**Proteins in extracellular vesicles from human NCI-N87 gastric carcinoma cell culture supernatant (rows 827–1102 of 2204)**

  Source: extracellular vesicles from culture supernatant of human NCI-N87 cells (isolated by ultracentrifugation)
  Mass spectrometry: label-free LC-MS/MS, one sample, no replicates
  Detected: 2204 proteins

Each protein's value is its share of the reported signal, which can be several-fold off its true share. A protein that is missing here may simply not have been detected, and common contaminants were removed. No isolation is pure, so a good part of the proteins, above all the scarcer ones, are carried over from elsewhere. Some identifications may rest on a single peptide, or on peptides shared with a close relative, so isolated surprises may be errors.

| gene | protein id | protein name | abundance (ppm) | usual location |
| --- | --- | --- | --- | --- |
| SPTBN1 | Q01082 | Spectrin beta chain, non-erythrocytic 1 | 40 | cytoplasm and cytoskeleton |
| FAS | P25445 | Tumor necrosis factor receptor superfamily member 6 | 39 | cell membrane and membrane raft |
| MSH2 | P43246 | DNA mismatch repair protein Msh2 | 39 | nucleus and chromosome |
| ITM2C | Q9NQX7 | Integral membrane protein 2C | 39 | lysosome and cell membrane |
| PSMD1 | Q99460 | 26S proteasome non-ATPase regulatory subunit 1 | 39 |  |
| PRR15L | Q9BU68 | Proline-rich protein 15-like protein | 39 |  |
| FLNC | Q14315 | Filamin-C | 39 | cytoplasm and membrane |
| RPL22 | P35268 | Large ribosomal subunit protein eL22 | 39 | cytoplasm |
| CNNM3 | Q8NE01 | Metal transporter CNNM3 | 39 | cell membrane |
| SRSF1 | Q07955 | Serine/arginine-rich splicing factor 1 | 39 | cytoplasm and nucleus |
| RPL12 | P30050 | Large ribosomal subunit protein uL11 | 39 | cytoplasm |
| RAB6A | P20340 | Ras-related protein Rab-6A | 39 | Golgi and cytoplasmic vesicle |
| MSH6 | P52701 | DNA mismatch repair protein Msh6 | 39 | nucleus and chromosome |
| TINAGL1 | Q9GZM7 | Tubulointerstitial nephritis antigen-like | 39 | secreted |
| GALNT7 | Q86SF2 | N-acetylgalactosaminyltransferase 7 | 38 | Golgi |
| LTA4H | P09960 | Leukotriene A-4 hydrolase | 38 | cytoplasm |
| RNF223 | E7ERA6 | RING finger protein 223 | 38 | membrane |
| MARVELD2 | Q8N4S9 | MARVEL domain-containing protein 2 | 38 | cell membrane and cell junction |
| AGR3 | Q8TD06 | Anterior gradient protein 3 | 38 | endoplasmic reticulum |
| ADAM17 | P78536 | Disintegrin and metalloproteinase domain-containing protein 17 | 38 | cell membrane |
| USP9X | Q93008 | Ubiquitin carboxyl-terminal hydrolase 9X | 38 | cytoplasm and cytosol |
| PYGL | P06737 | Glycogen phosphorylase, liver form | 38 | cytoplasm and cytosol |
| ALDH16A1 | Q8IZ83 | Aldehyde dehydrogenase family 16 member A1 | 38 |  |
| PSMC2 | P35998 | 26S proteasome regulatory subunit 7 | 38 | cytoplasm |
| GFPT1 | Q06210 | Glutamine--fructose-6-phosphate aminotransferase [isomerizing] 1 | 38 |  |
| CBR3 | O75828 | Carbonyl reductase [NADPH] 3 | 38 | cytoplasm |
| TOM1L1 | O75674 | TOM1-like protein 1 | 38 | Golgi and endosome membrane |
| HECTD1 | Q9ULT8 | E3 ubiquitin-protein ligase HECTD1 | 38 |  |
| PPP3CB | P16298 | Serine/threonine-protein phosphatase 2B catalytic subunit beta isoform | 37 | cytoplasm |
| ROCK1 | Q13464 | Rho-associated protein kinase 1 | 37 | cytoplasm and cytoskeleton |
| CUL1 | Q13616 | Cullin-1 | 37 |  |
| SCAMP3 | O14828 | Secretory carrier-associated membrane protein 3 | 37 | membrane |
| TNFAIP2 | Q03169 | Tumor necrosis factor alpha-induced protein 2 | 37 |  |
| NEFL | P07196 | Neurofilament light polypeptide | 37 | cell projection and axon |
| NLE1 | Q9NVX2 | Notchless protein homolog 1 | 37 | nucleus and nucleolus |
| ALCAM | Q13740 | CD166 antigen | 36 | cell membrane and cell projection |
| STAT1 | P42224 | Signal transducer and activator of transcription 1-alpha/beta | 36 | cytoplasm and nucleus |
| HNRNPR | O43390 | Heterogeneous nuclear ribonucleoprotein R | 36 | nucleus and microsome |
| ATP8B1 | O43520 | Phospholipid-transporting ATPase IC | 36 | cell membrane and apical cell membrane |
| PLAUR | Q03405 | Urokinase plasminogen activator surface receptor | 36 | cell membrane and cell projection |
| ALDH3A1 | P30838 | Aldehyde dehydrogenase, dimeric NADP-preferring | 36 | cytoplasm |
| FBL | P22087 | rRNA 2'-O-methyltransferase fibrillarin | 36 | nucleus and nucleolus |
| LAPTM4A | Q15012 | Lysosomal-associated transmembrane protein 4A | 36 | endomembrane system |
| PPP1R16A | Q96I34 | Protein phosphatase 1 regulatory subunit 16A | 36 | cell membrane |
| TYRP1 | P17643 | 5,6-dihydroxyindole-2-carboxylic acid oxidase | 36 | melanosome membrane |
| STX2 | P32856 | Syntaxin-2 | 36 | membrane |
| LFNG | Q8NES3 | Beta-1,3-N-acetylglucosaminyltransferase lunatic fringe | 36 | Golgi |
| ABCA10 | Q8WWZ4 | ATP-binding cassette sub-family A member 10 | 36 | membrane |
| NDFIP2 | Q9NV92 | NEDD4 family-interacting protein 2 | 36 | endosome membrane and Golgi |
| MAPK1 | P28482 | Mitogen-activated protein kinase 1 | 35 | cytoplasm and cytoskeleton |
| HUWE1 | Q7Z6Z7 | E3 ubiquitin-protein ligase HUWE1 | 35 | cytoplasm and nucleus |
| SEC23B | Q15437 | Protein transport protein Sec23B | 35 | cytoplasmic vesicle and copii-coated vesicle membrane |
| FRMD8 | Q9BZ67 | FERM domain-containing protein 8 | 35 | cytoplasm and cytosol |
| CRIP2 | P52943 | Cysteine-rich protein 2 | 35 |  |
| HP1BP3 | Q5SSJ5 | Heterochromatin protein 1-binding protein 3 | 35 | nucleus and chromosome |
| CNDP2 | Q96KP4 | Cytosolic non-specific dipeptidase | 34 | cytoplasm |
| RPL4 | P36578 | Large ribosomal subunit protein uL4 | 34 | cytoplasm |
| XPR1 | Q9UBH6 | Solute carrier family 53 member 1 | 34 | cell membrane |
| LRRC8A | Q8IWT6 | Volume-regulated anion channel subunit LRRC8A | 34 | cell membrane and lysosome |
| KPNB1 | Q14974 | Importin subunit beta-1 | 34 | cytoplasm and nucleus |
| SLC43A3 | Q8NBI5 | Equilibrative nucleobase transporter 1 | 34 | basolateral cell membrane |
| RPS16 | P62249 | Small ribosomal subunit protein uS9 | 34 | cytoplasm and nucleus |
| MISP | Q8IVT2 | Mitotic interactor and substrate of PLK1 | 34 | cell junction and focal adhesion |
| TMED9 | Q9BVK6 | Transmembrane emp24 domain-containing protein 9 | 33 | endoplasmic reticulum and Golgi |
| HNRNPA3 | P51991 | Heterogeneous nuclear ribonucleoprotein A3 | 33 | nucleus |
| KRIT1 | O00522 | Krev interaction trapped protein 1 | 33 | cytoplasm and cytoskeleton |
| CPNE1 | Q99829 | Copine-1 | 33 | nucleus and cytoplasm |
| PARP9 | Q8IXQ6 | Protein mono-ADP-ribosyltransferase PARP9 | 33 | cytoplasm and cytosol |
| TGFBR2 | P37173 | TGF-beta receptor type-2 | 33 | cell membrane and membrane raft |
| CPD | O75976 | Carboxypeptidase D | 33 | cell membrane |
| IPO5 | O00410 | Importin-5 | 33 | cytoplasm and nucleus |
| EEF1B2 | P24534 | Elongation factor 1-beta | 33 |  |
| JAGN1 | Q8N5M9 | Protein jagunal homolog 1 | 33 | endoplasmic reticulum |
| UFD1 | Q92890 | Ubiquitin recognition factor in ER-associated degradation protein 1 | 33 | nucleus and cytoplasm |
| GDF2 | Q9UK05 | Growth/differentiation factor 2 | 32 | secreted |
| STX12 | Q86Y82 | Syntaxin-12 | 32 | endosome membrane and Golgi |
| TM9SF2 | Q99805 | Transmembrane 9 superfamily member 2 | 32 | endosome membrane and Golgi |
| CMBL | Q96DG6 | Carboxymethylenebutenolidase homolog | 32 | cytoplasm and cytosol |
| XPO7 | Q9UIA9 | Exportin-7 | 32 | cytoplasm and nucleus |
| DHX16 | O60231 | Pre-mRNA-splicing factor ATP-dependent RNA helicase DHX16 | 32 | nucleus and nucleoplasm |
| TC2N | Q8N9U0 | Tandem C2 domains nuclear protein | 32 | nucleus |
| SUMO3 | P55854 | Small ubiquitin-related modifier 3 | 32 | cytoplasm and nucleus |
| MYL12B | O14950 | Myosin regulatory light chain 12B | 32 |  |
| TBC1D10B | Q4KMP7 | TBC1 domain family member 10B | 32 | cytoplasm and cell membrane |
| SGMS2 | Q8NHU3 | Phosphatidylcholine:ceramide cholinephosphotransferase 2 | 32 | cell membrane and Golgi |
| CBX3 | Q13185 | Chromobox protein homolog 3 | 32 | nucleus |
| IGF2R | P11717 | Cation-independent mannose-6-phosphate receptor | 32 | Golgi and endosome membrane |
| CMIP | Q8IY22 | C-Maf-inducing protein | 31 | nucleus and cytoplasm |
| CREG1 | O75629 | Protein CREG1 | 31 | secreted |
| HNRNPM | P52272 | Heterogeneous nuclear ribonucleoprotein M | 31 | nucleus and nucleolus |
| VARS1 | P26640 | Valine--tRNA ligase | 31 |  |
| EIF5B | O60841 | Eukaryotic translation initiation factor 5B | 31 | cytoplasm |
| FAM234A | Q9H0X4 | Protein FAM234A | 31 | membrane |
| RPS26 | P62854 | Small ribosomal subunit protein eS26 | 31 | cytoplasm and cytosol |
| PTPRH | Q9HD43 | Receptor-type tyrosine-protein phosphatase H | 31 | cell projection and microvillus membrane |
| NDFIP1 | Q9BT67 | NEDD4 family-interacting protein 1 | 31 | endosome membrane and Golgi |
| IL36G | Q9NZH8 | Interleukin-36 gamma | 31 | cytoplasm and secreted |
| ADGRG1 | Q9Y653 | Adhesion G-protein coupled receptor G1 | 31 | cell membrane and secreted |
| RPL32 | P62910 | Large ribosomal subunit protein eL32 | 31 | cytoplasm |
| IGSF3 | O75054 | Immunoglobulin superfamily member 3 | 31 | membrane |
| MEMO1 | Q9Y316 | Protein MEMO1 | 31 |  |
| RAB22A | Q9UL26 | Ras-related protein Rab-22A | 31 | endosome membrane and cell membrane |
| UPF1 | Q92900 | Regulator of nonsense transcripts 1 | 31 | cytoplasm and p-body |
| RAB12 | Q6IQ22 | Ras-related protein Rab-12 | 31 | recycling endosome membrane and lysosome |
| ZDHHC9 | Q9Y397 | Palmitoyltransferase ZDHHC9 | 31 | endoplasmic reticulum and Golgi |
| PSMC3 | P17980 | 26S proteasome regulatory subunit 6A | 31 | cytoplasm and nucleus |
| MYO15B | Q96JP2 | Unconventional myosin-XVB | 31 | cytoplasm |
| PSMC6 | P62333 | 26S proteasome regulatory subunit 10B | 31 | cytoplasm and nucleus |
| TRIM29 | Q14134 | Tripartite motif-containing protein 29 | 31 | cytoplasm and lysosome |
| GSS | P48637 | Glutathione synthetase | 31 |  |
| SBDS | Q9Y3A5 | Ribosome maturation protein SBDS | 31 | cytoplasm and nucleus |
| STUB1 | Q9UNE7 | E3 ubiquitin-protein ligase CHIP | 31 | cytoplasm and nucleus |
| VILL | O15195 | Villin-like protein | 31 |  |
| AVL9 | Q8NBF6 | Late secretory pathway protein AVL9 homolog | 30 | recycling endosome and membrane |
| RPS20 | P60866 | Small ribosomal subunit protein uS10 | 30 | cytoplasm |
| CAVIN1 | Q6NZI2 | Caveolae-associated protein 1 | 30 | membrane and caveola |
| ECM1 | Q16610 | Extracellular matrix protein 1 | 30 | secreted and extracellular space |
| RACK1 | P63244 | Small ribosomal subunit protein RACK1 | 30 | cell membrane and cytoplasm |
| STEAP2 | Q8NFT2 | Metalloreductase STEAP2 | 30 | endosome membrane and cell membrane |
| PSMD2 | Q13200 | 26S proteasome non-ATPase regulatory subunit 2 | 30 |  |
| SRGAP2 | O75044 | SLIT-ROBO Rho GTPase-activating protein 2 | 30 | cell membrane and cell projection |
| ATP6V1A | P38606 | V-type proton ATPase catalytic subunit A | 30 | cytoplasm and cytosol |
| DDX6 | P26196 | Probable ATP-dependent RNA helicase DDX6 | 30 | cytoplasm and p-body |
| NAP1L1 | P55209 | Nucleosome assembly protein 1-like 1 | 30 | nucleus and melanosome |
| SMPDL3B | Q92485 | Acid sphingomyelinase-like phosphodiesterase 3b | 30 | secreted and cell membrane |
| FKBP4 | Q02790 | Peptidyl-prolyl cis-trans isomerase FKBP4 | 29 | cytoplasm and cytosol |
| MICALL2 | Q8IY33 | MICAL-like protein 2 | 29 | cell membrane and cell junction |
| CRB3 | Q9BUF7 | Protein crumbs homolog 3 | 29 | apical cell membrane and cell junction |
| SNX33 | Q8WV41 | Sorting nexin-33 | 29 | cytoplasm and cytosol |
| PKP4 | Q99569 | Plakophilin-4 | 29 | cell junction and desmosome |
| CA2 | P00918 | Carbonic anhydrase 2 | 29 | cytoplasm and cell membrane |
| PTPRF | P10586 | Receptor-type tyrosine-protein phosphatase F | 29 | membrane |
| DAG1 | Q14118 | Dystroglycan 1 | 29 | secreted and extracellular space |
| AKR1C1 | Q04828 | Aldo-keto reductase family 1 member C1 | 29 | cytoplasm and cytosol |
| BCR | P11274 | Breakpoint cluster region protein | 28 | postsynaptic density and cell projection |
| ERBB3 | P21860 | Receptor tyrosine-protein kinase erbB-3 | 28 | cell membrane and secreted |
| RPL10A | P62906 | Large ribosomal subunit protein uL1 | 28 | cytoplasm |
| SMIM1 | B2RUZ4 | Small integral membrane protein 1 | 28 | cell membrane |
| MVB12B | Q9H7P6 | Multivesicular body subunit 12B | 28 | endosome and late endosome membrane |
| COPE | O14579 | Coatomer subunit epsilon | 28 | cytoplasm and Golgi |
| DLGAP4 | Q9Y2H0 | Disks large-associated protein 4 | 28 | membrane |
| UBTD2 | Q8WUN7 | Ubiquitin domain-containing protein 2 | 28 | cytoplasm |
| PKD1L1 | Q8TDX9 | Polycystin-1-like protein 1 | 28 | cell projection and cilium membrane |
| CASK | O14936 | Peripheral plasma membrane protein CASK | 28 | nucleus and cytoplasm |
| TGFB2 | P61812 | Transforming growth factor beta-2 proprotein | 28 | secreted and extracellular space |
| NPC1 | O15118 | NPC intracellular cholesterol transporter 1 | 28 | late endosome membrane and lysosome |
| UNC5CL | Q8IV45 | UNC5C-like protein | 27 | membrane and cytoplasm |
| PSMB6 | P28072 | Proteasome subunit beta type-6 | 27 | cytoplasm and nucleus |
| SEMA7A | O75326 | Semaphorin-7A | 27 | cell membrane |
| APEH | P13798 | Acylamino-acid-releasing enzyme | 27 | cytoplasm |
| RPS14 | P62263 | Small ribosomal subunit protein uS11 | 27 | cytoplasm and nucleus |
| PSMA3 | P25788 | Proteasome subunit alpha type-3 | 27 | cytoplasm and nucleus |
| TXN | P10599 | Thioredoxin | 27 | nucleus and cytoplasm |
| PLD1 | Q13393 | Phospholipase D1 | 27 | cytoplasm and perinuclear region |
| CCNYL1 | Q8N7R7 | Cyclin-Y-like protein 1 | 27 | cell membrane |
| QDPR | P09417 | Dihydropteridine reductase | 27 |  |
| SNCG | O76070 | Gamma-synuclein | 27 | cytoplasm and perinuclear region |
| DSG2 | Q14126 | Desmoglein-2 | 27 | cell membrane and cell junction |
| SFPQ | P23246 | Splicing factor, proline- and glutamine-rich | 27 | nucleus and cytoplasm |
| RPL17 | P18621 | Large ribosomal subunit protein uL22 | 27 | cytoplasm |
| MACC1 | Q6ZN28 | Metastasis-associated in colon cancer protein 1 | 27 | cytoplasm and nucleus |
| F3 | P13726 | Tissue factor | 27 | membrane and secreted |
| RPL8 | P62917 | Large ribosomal subunit protein uL2 | 27 | cytoplasm |
| HNRNPU | Q00839 | Heterogeneous nuclear ribonucleoprotein U | 27 | nucleus and chromosome |
| NLRP1 | Q9C000 | NACHT, LRR and PYD domains-containing protein 1 | 27 | cytoplasm and cytosol |
| PSMC1 | P62191 | 26S proteasome regulatory subunit 4 | 27 | cytoplasm and nucleus |
| MARVELD3 | Q96A59 | MARVEL domain-containing protein 3 | 27 | membrane and cell junction |
| CAD | P27708 | Multifunctional protein CAD | 27 | cytoplasm and nucleus |
| ATP5F1A | P25705 | ATP synthase F(1) complex subunit alpha, mitochondrial | 27 | mitochondrion and cell membrane |
| SLC35F2 | Q8IXU6 | Solute carrier family 35 member F2 | 27 | membrane |
| ACTR1A | P61163 | Alpha-centractin | 26 | cytoplasm and cytoskeleton |
| NANS | Q9NR45 | N-acetylneuraminate-9-phosphate synthase | 26 |  |
| COL6A1 | P12109 | Collagen alpha-1(VI) chain | 26 | secreted and extracellular space |
| RNF213 | Q63HN8 | E3 ubiquitin-protein ligase RNF213 | 26 | cytoplasm and cytosol |
| EPB41 | P11171 | Protein 4.1 | 26 | cytoplasm and cytoskeleton |
| NAPRT | Q6XQN6 | Nicotinate phosphoribosyltransferase | 26 | cytoplasm and cytosol |
| KARS1 | Q15046 | Lysine--tRNA ligase | 26 | cytoplasm and cytosol |
| VAMP7 | P51809 | Vesicle-associated membrane protein 7 | 26 | cytoplasmic vesicle and secretory vesicle membrane |
| ACTBL2 | Q562R1 | Beta-actin-like protein 2 | 26 | cytoplasm and cytoskeleton |
| ISY1 | Q9ULR0 | Pre-mRNA-splicing factor ISY1 homolog | 26 | nucleus |
| TPM1 | P09493 | Tropomyosin alpha-1 chain | 26 | cytoplasm and cytoskeleton |
| NAPG | Q99747 | Gamma-soluble NSF attachment protein | 26 | membrane and Golgi |
| ABCC3 | O15438 | ATP-binding cassette sub-family C member 3 | 26 | basolateral cell membrane and basal cell membrane |
| GGA1 | Q9UJY5 | ADP-ribosylation factor-binding protein GGA1 | 26 | Golgi and endosome membrane |
| TSPAN14 | Q8NG11 | Tetraspanin-14 | 26 | cell membrane |
| QNG1 | Q5T6V5 | Queuosine 5'-phosphate N-glycosylase/hydrolase | 26 |  |
| GAPVD1 | Q14C86 | GTPase-activating protein and VPS9 domain-containing protein 1 | 26 | membrane and endosome |
| SEPTIN8 | Q92599 | Septin-8 | 26 | cytoplasm and cytoskeleton |
| ABCA12 | Q86UK0 | Glucosylceramide transporter ABCA12 | 26 | cytoplasmic vesicle and secretory vesicle membrane |
| ROCK2 | O75116 | Rho-associated protein kinase 2 | 26 | cytoplasm and cell membrane |
| SNRNP70 | P08621 | U1 small nuclear ribonucleoprotein 70 kDa | 26 | nucleus and nucleoplasm |
| SCAMP4 | Q969E2 | Secretory carrier-associated membrane protein 4 | 26 | membrane |
| LCT | P09848 | Lactase/phlorizin hydrolase | 26 | apical cell membrane |
| PSMA5 | P28066 | Proteasome subunit alpha type-5 | 25 | cytoplasm and nucleus |
| CHD4 | Q14839 | Chromodomain-helicase-DNA-binding protein 4 | 25 | nucleus and cytoplasm |
| RPL11 | P62913 | Large ribosomal subunit protein uL5 | 25 | nucleus and nucleolus |
| UBE2NL | Q5JXB2 | Putative ubiquitin-conjugating enzyme E2 N-like | 25 |  |
| ANPEP | P15144 | Aminopeptidase N | 25 | cell membrane |
| EML2 | O95834 | Echinoderm microtubule-associated protein-like 2 | 25 | cytoplasm and cytoskeleton |
| RNF167 | Q9H6Y7 | E3 ubiquitin-protein ligase RNF167 | 25 | lysosome and endosome membrane |
| CAND1 | Q86VP6 | Cullin-associated NEDD8-dissociated protein 1 | 25 | cytoplasm and nucleus |
| CINP | Q9BW66 | Cyclin-dependent kinase 2-interacting protein | 25 | nucleus |
| CALR | P27797 | Calreticulin | 25 | endoplasmic reticulum and cytoplasm |
| TGM2 | P21980 | Protein-glutamine gamma-glutamyltransferase 2 | 25 | cytoplasm and cytosol |
| RARS1 | P54136 | Arginine--tRNA ligase, cytoplasmic | 25 | cytoplasm and cytosol |
| MDH2 | P40926 | Malate dehydrogenase, mitochondrial | 25 | mitochondrion |
| PRKAR1A | P10644 | cAMP-dependent protein kinase type I-alpha regulatory subunit | 25 | cell membrane |
| VPS29 | Q9UBQ0 | Vacuolar protein sorting-associated protein 29 | 25 | cytoplasm and membrane |
| ATP9A | O75110 | Probable phospholipid-transporting ATPase IIA | 25 | early endosome membrane and recycling endosome membrane |
| ATP5F1B | P06576 | ATP synthase F(1) complex subunit beta, mitochondrial | 24 | mitochondrion |
| SEMA3A | Q14563 | Semaphorin-3A | 24 | secreted |
| MYL6 | P60660 | Myosin light polypeptide 6 | 24 |  |
| PDIA4 | P13667 | Protein disulfide-isomerase A4 | 24 | endoplasmic reticulum and melanosome |
| GRK6 | P43250 | G protein-coupled receptor kinase 6 | 24 | membrane |
| OPLAH | O14841 | 5-oxoprolinase | 24 | cytoplasm and cytosol |
| TUBA4B | Q9H853 | Tubulin-like protein alpha-4B | 24 | cytoplasm and cytoskeleton |
| PVR | P15151 | Poliovirus receptor | 24 | cell membrane and secreted |
| HARS1 | P12081 | Histidine--tRNA ligase, cytoplasmic | 24 | cytoplasm |
| CTAGE1 | Q96RT6 | cTAGE family member 2 | 24 | membrane |
| TMC6 | Q7Z403 | Transmembrane channel-like protein 6 | 24 | endoplasmic reticulum and Golgi |
| DOCK8 | Q8NF50 | Dedicator of cytokinesis protein 8 | 24 | cytoplasm and cell membrane |
| SUB1 | P53999 | Activated RNA polymerase II transcriptional coactivator p15 | 24 | nucleus |
| WNT11 | O96014 | Protein Wnt-11 | 24 | secreted and extracellular space |
| SERPINB5 | P36952 | Serpin B5 | 24 | secreted and extracellular space |
| SEC24C | P53992 | Protein transport protein Sec24C | 24 | cytoplasmic vesicle and copii-coated vesicle membrane |
| BAG5 | Q9UL15 | BAG family molecular chaperone regulator 5 | 24 |  |
| LEG1 | Q6P5S2 | Protein LEG1 homolog | 24 | secreted |
| TMEM87A | Q8NBN3 | Transmembrane protein 87A | 23 | cell membrane and Golgi |
| PPP1CC | P36873 | Serine/threonine-protein phosphatase PP1-gamma catalytic subunit | 23 | cytoplasm and nucleus |
| SEH1L | Q96EE3 | Nucleoporin SEH1 | 23 | chromosome and centromere |
| CD59 | P13987 | CD59 glycoprotein | 23 | cell membrane and secreted |
| CPA1 | P15085 | Carboxypeptidase A1 | 23 | secreted |
| FN1 | P02751 | Fibronectin | 23 | secreted and extracellular space |
| ABCC2 | Q92887 | ATP-binding cassette sub-family C member 2 | 23 | apical cell membrane |
| P4HB | P07237 | Protein disulfide-isomerase | 23 | endoplasmic reticulum and melanosome |
| OSBP | P22059 | Oxysterol-binding protein 1 | 23 | cytoplasm and cytosol |
| MICALL1 | Q8N3F8 | MICAL-like protein 1 | 23 | recycling endosome membrane and late endosome membrane |
| PATJ | Q8NI35 | InaD-like protein | 23 | cell junction and tight junction |
| DRG1 | Q9Y295 | Developmentally-regulated GTP-binding protein 1 | 23 | nucleus and cytoplasm |
| PRKAR2A | P13861 | cAMP-dependent protein kinase type II-alpha regulatory subunit | 23 | cytoplasm and cell membrane |
| BMP4 | P12644 | Bone morphogenetic protein 4 | 23 | secreted and extracellular space |
| GLG1 | Q92896 | Golgi apparatus protein 1 | 23 | Golgi and cytoplasm |
| PIEZO1 | Q92508 | Piezo-type mechanosensitive ion channel component 1 | 23 | endoplasmic reticulum and cell membrane |
| PARP4 | Q9UKK3 | Protein mono-ADP-ribosyltransferase PARP4 | 23 | cytoplasm and nucleus |
| EIF4B | P23588 | Eukaryotic translation initiation factor 4B | 23 |  |
| UMPS | P11172 | Uridine 5'-monophosphate synthase | 23 |  |
| PLOD3 | O60568 | Multifunctional procollagen lysine hydroxylase and glycosyltransferase LH3 | 23 | rough endoplasmic reticulum and endoplasmic reticulum |
| SERBP1 | Q8NC51 | SERPINE1 mRNA-binding protein 1 | 22 | cytoplasm and nucleus |
| CSK | P41240 | Tyrosine-protein kinase CSK | 22 | cytoplasm and cell membrane |
| PRPF19 | Q9UMS4 | Pre-mRNA-processing factor 19 | 22 | nucleus and nucleoplasm |
| VAMP3 | Q15836 | Vesicle-associated membrane protein 3 | 22 | early endosome membrane and recycling endosome membrane |
| TFG | Q92734 | Protein TFG | 22 | endoplasmic reticulum |
| DSG4 | Q86SJ6 | Desmoglein-4 | 22 | cell membrane and cell junction |
| PTPRA | P18433 | Receptor-type tyrosine-protein phosphatase alpha | 22 | cell membrane and cell junction |
| ATP13A3 | Q9H7F0 | Polyamine-transporting ATPase 13A3 | 22 | recycling endosome membrane and early endosome membrane |
| HNRNPF | P52597 | Heterogeneous nuclear ribonucleoprotein F | 22 | nucleus and nucleoplasm |
| EPN2 | O95208 | Epsin-2 | 22 | cytoplasm and cytoplasmic vesicle |
| RAP2C | Q9Y3L5 | Ras-related protein Rap-2c | 22 | cytoplasm and recycling endosome membrane |
| CSNK2A1 | P68400 | Casein kinase II subunit alpha | 22 | nucleus |
| TMEM63A | O94886 | Mechanosensitive cation channel TMEM63A | 22 | lysosome and early endosome membrane |
| SYNGR2 | O43760 | Synaptogyrin-2 | 22 | cytoplasmic vesicle membrane and cytoplasmic vesicle |
| CDC42BPA | Q5VT25 | Serine/threonine-protein kinase MRCK alpha | 22 | cytoplasm and cell projection |
| RAB17 | Q9H0T7 | Ras-related protein Rab-17 | 22 | recycling endosome membrane and melanosome |
| NEK9 | Q8TD19 | Serine/threonine-protein kinase Nek9 | 22 | cytoplasm and nucleus |
| PTTG1IP | P53801 | Pituitary tumor-transforming gene 1 protein-interacting protein | 22 | membrane and cytoplasm |
| GALM | Q96C23 | Galactose mutarotase | 22 | cytoplasm |
| SLC9A1 | P19634 | Sodium/hydrogen exchanger 1 | 22 | cell membrane and basolateral cell membrane |
| CDC16 | Q13042 | Cell division cycle protein 16 homolog | 21 | cytoplasm and cytoskeleton |
| NEDD4 | P46934 | E3 ubiquitin-protein ligase NEDD4 | 21 | cytoplasm and nucleus |
| ARHGEF2 | Q92974 | Rho guanine nucleotide exchange factor 2 | 21 | cytoplasm and cytoskeleton |
| LMBRD1 | Q9NUN5 | Lysosomal cobalamin transport escort protein LMBD1 | 21 | endoplasmic reticulum and lysosome |
| RARRES1 | P49788 | Retinoic acid receptor responder protein 1 | 21 | membrane and secreted |
| CNN2 | Q99439 | Calponin-2 | 21 |  |
| GRTP1 | Q5TC63 | Growth hormone-regulated TBC protein 1 | 21 |  |
| USP5 | P45974 | Ubiquitin carboxyl-terminal hydrolase 5 | 21 | cytoplasm and stress granule |
| LRP10 | Q7Z4F1 | Low-density lipoprotein receptor-related protein 10 | 21 | membrane and coated pit |